**Mus musculus Krr1 (KRR1 small subunit processome component homolog)**

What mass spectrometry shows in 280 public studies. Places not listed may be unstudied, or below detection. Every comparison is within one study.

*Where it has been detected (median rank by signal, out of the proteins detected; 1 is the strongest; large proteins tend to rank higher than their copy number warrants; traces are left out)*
rod photoreceptors: no. 210 of 1100 (1 study)
pluripotent stem cells: no. 930 of 7000 (1 study)
N9 microglia: no. 1100 of 6300 (1 study)
spermatogonia: no. 1100 of 5900 (2 studies, 540 to 1700)
hepatoma cells: no. 1400 of 8600 (1 study)
NSC-34 cells: no. 1200 of 6300 (1 study)
CGR8 cells: no. 1200 of 6000 (1 study)
lymph node T cells: no. 1300 of 7000 (1 study)
tenocytes: no. 1200 of 6200 (1 study)
Neuro-2a cells: no. 1300 of 6900 (3 studies, 1300 to 1700)
embryonic stem cells: no. 1100 of 4900 (24 studies, middle half 1000 to 1600)
Hoxb8 progenitor cells: no. 1100 of 4800 (1 study)
Th17 cells: no. 1100 of 4600 (2 studies, 710 to 1600)
LLC cells: no. 1300 of 5500 (1 study)
lung adenocarcinoma cells: no. 1300 of 5500 (1 study)
BMA3.1A7 cells: no. 1400 of 5500 (1 study)
CD8+ T cells: no. 1500 of 6600 (13 studies, middle half 1400 to 2000)
ML-1 cells: no. 1600 of 7000 (1 study)
gastruloids: no. 1300 of 5000 (1 study)
hematopoietic progenitor cells: no. 1600 of 6600 (1 study)
CLU177 cells: no. 1300 of 4100 (1 study)
Pfa1 cells: no. 1300 of 4100 (1 study)
T-cell blasts: no. 1300 of 4100 (1 study)
IMG microglial cells: no. 1800 of 7700 (2 studies, 1300 to 2300)
B16-F10 cells: no. 1800 of 7400 (1 study)
T cells: no. 1600 of 6100 (3 studies, 950 to 1700)
embryo: no. 1600 of 5700 (1 study)
CD4+ T cells: no. 1700 of 6600 (8 studies, middle half 1500 to 2900)
spermatocytes: no. 1800 of 7000 (1 study)
Th2 cells: no. 1800 of 7200 (2 studies, 1600 to 2100)
retinal progenitor cells: no. 1600 of 4700 (1 study)
Y1 cells: no. 1300 of 3400 (1 study)
activated B cells: no. 2000 of 7800 (2 studies, 1600 to 2500)
head: no. 1800 of 5800 (1 study)
cytotoxic T cells: no. 1900 of 6600 (5 studies, 1800 to 1900)
immortalized macrophages: no. 1700 of 4900 (1 study)
Pfa1 embryonic fibroblasts: no. 1100 of 1900 (1 study)
pancreatic cancer organoids: no. 1700 of 5100 (1 study)
MEF cells: no. 1700 of 5100 (1 study)
LM3 cells: no. 1900 of 5800 (1 study)
fetal liver HSPCs: no. 1500 of 3800 (1 study)
embryonic fibroblasts: no. 1900 of 5900 (20 studies, middle half 1800 to 2500)
spleen B cells: no. 1900 of 5900 (2 studies, 1900 to 2000)
LSK hematopoietic stem and progenitor cells: no. 980 of 1500 (1 study)
thymus: no. 2200 of 7900 (2 studies, 1900 to 2600)
J774A.1 cells: no. 2000 of 5900 (1 study)
BV-2 cells: no. 2200 of 7100 (2 studies, 1900 to 2500)
MH22a cells: no. 2100 of 6300 (1 study)
muscle stem cells: no. 2000 of 5900 (2 studies, 1900 to 2100)
lineage-negative bone marrow cells: no. 1700 of 4000 (1 study)
naive CD8+ T cells: no. 1900 of 4700 (2 studies, 1700 to 2000)
anterior presomitic mesoderm: no. 2400 of 7500 (1 study)
B cells: no. 2100 of 6000 (3 studies, 990 to 2700)
cancer-associated fibroblasts: no. 2100 of 5500 (1 study)
blastocyst: no. 1800 of 4300 (4 studies, 1200 to 2300)
marginal zone B cells: no. 1900 of 4900 (1 study)
splenic marginal zone B cells: no. 1900 of 4900 (1 study)
preCFU-E bone marrow progenitors: no. 1900 of 4400 (1 study)
blood progenitor cells: no. 2600 of 8300 (1 study)
NIH-3T3 cells: no. 2000 of 5000 (6 studies, 1500 to 3900)
bone marrow: no. 2500 of 7600 (2 studies, 980 to 4000)
primary myoblasts: no. 2100 of 5000 (2 studies, 1600 to 2500)
Ba/F3 cells: no. 2000 of 4900 (3 studies, 1600 to 2700)
posterior presomitic mesoderm: no. 2500 of 7400 (1 study)
colon epithelial cells: no. 2400 of 6800 (3 studies, 1800 to 4700)
colon epithelium (Mus musculus with Citrobacter rodentium): no. 2400 of 6300 (1 study)
somites: no. 2600 of 7500 (1 study)
B16 cells: no. 2300 of 5600 (1 study)
Hoxb8-derived neutrophils: no. 1900 of 3900 (1 study)
jejunum: no. 2700 of 7600 (2 studies, 400 to 5000)
E0771 cells: no. 2400 of 6000 (1 study)
AML12 cells: no. 2300 of 5600 (2 studies, 1900 to 2700)
intestinal organoids: no. 2300 of 5300 (2 studies, 1900 to 2600)
preMegE bone marrow progenitors: no. 2000 of 4200 (1 study)
RAW264.7 cells: no. 2300 of 5300 (3 studies, 1400 to 2900)
γδT17 cells: no. 2500 of 6100 (1 study)
natural killer cells: no. 2200 of 4600 (2 studies, 2000 to 2400)
fibroblasts: no. 2700 of 6400 (2 studies, 1700 to 3600)
bone marrow inflammatory monocytes: no. 2700 of 6700 (1 study)
pancreatic cancer cells: no. 2800 of 7100 (1 study)
cardiac outflow tract: no. 2600 of 6200 (1 study)
immortalized bone marrow-derived macrophages: no. 2300 of 4800 (4 studies, 1700 to 3000)
Hepa 1-6 cells: no. 2700 of 6100 (2 studies, 1400 to 4000)
macrophages: no. 2500 of 5500 (2 studies, 1800 to 3300)
peritoneal exudate cells: no. 2400 of 4700 (1 study)
spinal cord stem cell cultures: no. 2400 of 4900 (1 study)
C2C12 cells: no. 2700 of 6100 (2 studies, 2500 to 3000)
MutuDC cells: no. 2800 of 6400 (1 study)
naive CD4+ T cells: no. 1900 of 3100 (1 study)
peritoneal macrophages: no. 2900 of 6800 (1 study)
mIMCD-3 cells: no. 2400 of 4700 (1 study)
spinal cord macrophages: no. 3300 of 8400 (1 study)
kidney: no. 2800 of 6300 (4 studies, 2000 to 4200)
retina: no. 2800 of 6100 (5 studies, 140 to 3700)
neural stem cells: no. 2900 of 6200 (2 studies, 2100 to 3600)
kidney medullary cells: no. 2400 of 4200 (1 study)
small intestine epithelium: no. 2600 of 4900 (1 study)
pre-B cells: no. 2100 of 3100 (1 study)
embryo head: no. 3200 of 7400 (1 study)
induced regulatory T cells: no. 2300 of 3800 (1 study)
gastric epithelial cells: no. 2500 of 4400 (1 study)
bone marrow pro/pre-B cells: no. 2400 of 4200 (1 study)
neuroblastoma tumor: no. 3400 of 8200 (2 studies, 2900 to 4000)
bone marrow monocytes: no. 2500 of 4100 (1 study)
cortical neurons: no. 2900 of 5500 (3 studies, 2800 to 3100)
osteoclasts: no. 2300 of 3500 (1 study)
microglia: no. 3300 of 7200 (4 studies, 780 to 4000)
hepatocytes: no. 3300 of 7100 (2 studies, 2900 to 3700)
colon: no. 3800 of 9400 (2 studies, 3400 to 4300)
primary neurons: no. 3800 of 9200 (1 study)
inhibitory forebrain neurons: no. 2400 of 3800 (1 study)
mini-oocytes: no. 3200 of 6000 (1 study)
Hoxb8-derived macrophages: no. 2700 of 4300 (1 study)
GT1-7 cells: no. 2700 of 4200 (1 study)
lung fibroblasts: no. 3500 of 7100 (1 study)
lung: no. 3400 of 7000 (3 studies, 3200 to 6100)
pancreatic epithelial cells: no. 3000 of 5400 (1 study)
bEnd.3 cells: no. 3100 of 5600 (1 study)
intestinal epithelial cells: no. 3600 of 7300 (1 study)
cultured microglia: no. 3500 of 7000 (1 study)
spleen: no. 3800 of 8100 (7 studies, 2700 to 4900)
mast cells: no. 3500 of 6600 (1 study)
cerebellum: no. 3600 of 6700 (2 studies, 2800 to 4400)
paw skin: no. 3600 of 6900 (2 studies)
preosteoclasts: no. 3300 of 5600 (1 study)
neural retina: no. 3500 of 6200 (2 studies, 2600 to 4400)
forebrain excitatory neurons: no. 3000 of 4700 (1 study)
bone marrow-derived macrophages: no. 3500 of 6300 (6 studies, 2300 to 3900)
round spermatids: no. 3700 of 7000 (1 study)
AML cells: no. 3400 of 5600 (1 study)
bone marrow neutrophils: no. 3000 of 4200 (1 study)
splenic red pulp macrophages: no. 3700 of 6400 (1 study)
stomach: no. 3900 of 7100 (1 study)
small cell lung cancer cells: no. 3500 of 5700 (1 study)
liver: no. 4200 of 7900 (8 studies, middle half 3100 to 5100)
ileum: no. 3700 of 6100 (1 study)
glomerulus: no. 4200 of 7400 (2 studies, 3500 to 4800)
testis: no. 4600 of 8900 (2 studies, 4200 to 5000)
hippocampus: no. 4300 of 7500 (2 studies, 3900 to 4600)
pancreas: no. 4300 of 7400 (2 studies, 3800 to 4800)
cortical astrocytes: no. 4100 of 6500 (1 study)
large intestine: no. 4400 of 7300 (1 study)
liver sinusoidal endothelial cells: no. 4200 of 6500 (1 study)
glomeruli: no. 5200 of 9700 (1 study)
ovary: no. 4700 of 7900 (1 study)
MIN6 cells: no. 5100 of 8300 (1 study)
pancreatic islets: no. 5300 of 8500 (2 studies, 4900 to 5700)
hippocampal neurons: no. 5300 of 8000 (1 study)
podocytes: no. 5100 of 7400 (1 study)
brain: no. 5700 of 8900 (4 studies, 5300 to 6400)

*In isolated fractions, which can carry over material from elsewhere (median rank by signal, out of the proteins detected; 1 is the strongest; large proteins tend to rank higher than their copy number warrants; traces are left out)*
pluripotent stem cells, chromatin: no. 200 of 5600 (1 study)
embryonic stem cells, acid-extracted histones: no. 130 of 1200 (1 study)
embryonic stem cells, mitotic chromosomes: no. 260 of 3100 (1 study)
embryonic stem cells, chromatin: no. 320 of 3400 (6 studies, 120 to 430)
embryonic stem cells, nucleus: no. 430 of 4900 (2 studies, 390 to 470)
leptotene/zygotene spermatocytes, chromatin: no. 270 of 1700 (1 study)
C2C12 cells, nucleus: no. 580 of 5800 (1 study)
embryonic fibroblasts, chromatin gradient fraction 4: no. 350 of 1900 (1 study)
early differentiated embryonic stem cells, chromatin: no. 590 of 4200 (1 study)
embryonic fibroblasts, chromatin gradient fraction 2: no. 530 of 1900 (1 study)
epiblast stem cells, chromatin: no. 800 of 4000 (1 study)
forebrain excitatory neurons, nucleus: no. 600 of 2100 (1 study)
liver, pericentric heterochromatin: no. 620 of 2100 (1 study)
embryonic stem cells, nuclear extract: no. 860 of 3800 (1 study)
mesothelial cells, membranes: no. 1200 of 6000 (1 study)
stem cells, chromatin: no. 1300 of 4600 (1 study)
small intestinal epithelial cells, membranes: no. 1700 of 6400 (1 study)

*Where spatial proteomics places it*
nucleus, non-chromatin: E14TG2a cells

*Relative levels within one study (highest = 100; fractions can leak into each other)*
blastocyst 100, morula 62, 8-cell embryo 47, 4-cell embryo 19, down to late 2-cell embryo 16
fractions of neural stem cells: nucleus 100, whole 22, cytosol 21
cerebellum 100, olfactory bulb 88, tectum 65, striatum 54, down to hippocampus 43

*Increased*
mouse oocytes and preimplantation embryos; 8-cell embryo vs 4-cell embryo: 2.5x (n=3)
primary B cells from mouse lymph nodes, activated in culture; LPS + IL-4 stimulation vs naive: 2.5x (n=3)
primary B cells from mouse lymph nodes; activated vs naive: 2.2x (n=3)
CD19+ B cells sorted from lymph nodes of adult C57BL/6 mice; LPS and IL-4 (24 h) vs naive: 1.7x (n=3)
splenic CD23+ B cells from mice, purified and stimulated in vitro; TLR9 ligand added vs none, in wild-type B cells stimulated with anti-IgM and anti-CD40: 1.4x (n=4)
splenic CD23+ B cells from mice, purified and stimulated in vitro; TLR9 ligand added vs none, in Rock1 knockout B cells stimulated with anti-IgM and anti-CD40: 1.3x (n=4)
blastocysts from C57BL/6J female x PWK/PhJ male mice, cultured in vitro from 8-cell embryos vs full-grown oocytes of C57BL/6J female mice; blastocyst vs full-grown oocyte: quantified only in Blastocyst (n=2)
sorted CD45-intermediate B220-intermediate IgM-negative pro- and pre-B cell precursors from bone marrow of mice; leukemia with heterozygous mutant IL7R vs control pro/pre-B cells: 1.5x (n=3)
sorted CD45-intermediate B220-intermediate IgM-negative pro- and pre-B cell precursors from bone marrow of mice; leukemia with homozygous mutant IL7R vs control pro/pre-B cells: 1.6x (n=3)
decellularized extracellular matrix of colon from mice; DSS colitis day 38 vs healthy: 3.9x (n=5)
decellularized extracellular matrix of colon from mice; DSS colitis day 80 vs healthy: 9.1x (n=5)
EpCAM+ colonic epithelial cells sorted from distal colon of C57BL/6 mice; wild-type C. rodentium-attached cells (6 dpi) vs uninfected: 1.8x (n=3)
EpCAM+ colonic epithelial cells sorted from distal colon of C57BL/6 mice; CRM12 C. rodentium-attached cells (6 dpi) vs uninfected: 2x (n=3)
mouse embryonic fibroblasts and early iPSC colonies during reprogramming with Yamanaka factors; CYLD-deficient vs wild-type, day 4 of reprogramming: 1.7x (n=3)
intestinal epithelial cells isolated from the colon of mice; wild-type Citrobacter rodentium infection vs uninfected: 2.2x (n=2)
mouse oocytes and preimplantation embryos; late 2-cell embryo vs late 1-cell embryo: quantified only in late 2-cell (n=3)
mouse MBEC4 brain microvascular endothelial cells; low arginine vs normal arginine medium, both with DMSO: 2x (n=3)
mouse MBEC4 brain microvascular endothelial cells; low arginine vs normal arginine medium, both with GCN2iB: 1.7x (n=3)
mouse embryonic fibroblast (MEF) cells; osmotic stress (sucrose 450 mosm/L, 24 h) vs control medium, both mock transfected: 1.6x (n=5)
mouse embryonic fibroblast (MEF) cells; osmotic stress (sucrose 450 mosm/L, 24 h) vs control medium, both Bpgm knockdown: 1.7x (n=5)

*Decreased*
brain of C57BL/6J mice; 4 weeks vs 1 week of age: 3.1x (n=9)
EpCAM+ colonic epithelial cells sorted from distal colon of C57BL/6 mice; C. rodentium-attached vs non-attached cells, wild-type infection at 6 dpi: 1.8x (n=3)
EpCAM+ colonic epithelial cells sorted from distal colon of C57BL/6 mice; C. rodentium-attached vs non-attached cells, CRM12 infection at 6 dpi: 1.6x (n=3)
cultured dorsal root ganglion explants of adult wild-type mice; oxaliplatin (25 uM, 48 h) vs vehicle: 1.8x (n=4)
chromatin purified by SPACE from 46C mouse embryonic stem cells; 2i + LIF medium vs serum + LIF medium: 1.8x (n=2)
heart tissue of mice; heterozygous Chchd10 mutant knock-in vs wild type: 1.4x (n=4)
mini-gut organoids grown from mouse Lgr5+ intestinal stem cells in Matrigel; differentiated enterocyte-like state (Wnt inhibition with IWP-2) vs crypt-like state (Wnt stimulation with CHIR99021): 5.2x (n=3)
mini-gut organoids grown in Matrigel from mouse Lgr5+ intestinal stem cells; differentiated (Wnt inhibition, IWP-2) vs crypt-like (Wnt stimulation, CHIR99021): 5.1x (n=3)
kidney of C57BL/6J mice; 4 weeks vs 1 week of age: 1.6x (n=10)
macrophages differentiated in culture from mouse Hoxb8 progenitors with M-CSF; poly(I:C) (10 µg/ml, 24 h) vs untrained: 1.7x (n=4)
cultured primary mouse mast cells; IgE and IL-4 vs untreated: 1.7x (n=4)
sorted male germ cells from mouse testis; early diplotene vs late pachytene spermatocytes: 1.9x (n=3)

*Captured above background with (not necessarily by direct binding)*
nuclear extracts of mouse embryonic stem cells incubated with beads; Klf2 pull-down vs control pull-down: 2x (n=2, technical repeats)
EU-RNA click-chemistry pull-downs from mouse embryonic stem cells; EU-labelled vs no-EU control, 0 h of NANOG degradation: quantified only in EU 0 h (n=3)
EU-RNA click-chemistry pull-downs from mouse embryonic stem cells; EU-labelled vs no-EU control, 2 h of NANOG degradation: quantified only in EU 2 h (n=3)
co-immunoprecipitations from mouse N2A cells expressing HA-tagged human SFPQ variants or empty vector; wild-type SFPQ pull-down vs empty vector: 2.1x (n=4)
anti-FLAG pull-downs from nuclear extracts of mouse P19 cells expressing Trnp1; FLAG-Trnp1 pull-down vs untagged Trnp1 control: 3.3x (n=3)
anti-EED pull-downs from mouse trophoblast stem cells; EED pull-down from wild-type vs Eed knockout cells: quantified only in wild type (n=3)

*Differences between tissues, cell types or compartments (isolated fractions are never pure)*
Mus musculus; cerebellum vs frontal cortex: 1.8x higher (n=8)
Mus musculus; kidney vs brain: 1.4x higher (n=2)
Mus musculus; liver vs brain: 1.6x higher (n=2)
mouse neural stem cells; nucleus vs whole cell input: 4.4x higher (n=4)
mouse neural stem cells; nucleus vs cytosol: 4x higher (n=4)
Mus musculus; outer nuclear layer vs photoreceptor segments, in control mice: 3.3x higher (n=6)
Mus musculus T-cell blasts; TIS vs parental cell lysate: 3.2x lower (n=3)
Mus musculus T-cell blasts; exosomes vs parental cell lysate: 2.8x lower (n=3)
Mus musculus T-cell blasts; TIS vs parental cell lysate: 5.1x lower (n=3)
Mus musculus T-cell blasts; exosomes vs parental cell lysate: 3.6x lower (n=3)